## SLC25A13 (Solute carrier family 25 member 13) in Gallus gallus

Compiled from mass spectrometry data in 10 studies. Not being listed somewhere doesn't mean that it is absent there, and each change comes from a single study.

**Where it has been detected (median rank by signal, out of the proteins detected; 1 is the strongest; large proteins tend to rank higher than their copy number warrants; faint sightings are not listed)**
• DT40 cells	#400 of 5100 (2 studies, 300 to 490)
• midbrain	#460 of 5800 (1 study)
• liver	#520 of 3300 (2 studies, 360 to 680)
• chondrogenic micromass culture	#890 of 5900 (1 study)
• brain	#960 of 6300 (1 study)
• bursa of Fabricius (Gallus gallus with Reticuloendotheliosis virus)	#980 of 5600 (1 study)
• embryonic fibroblasts	#1400 of 2300 (1 study)

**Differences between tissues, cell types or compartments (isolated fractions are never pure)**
• migrasomes (trypsin) vs cell body [Gallus gallus embryo cells]: 1.4-fold higher (n=2)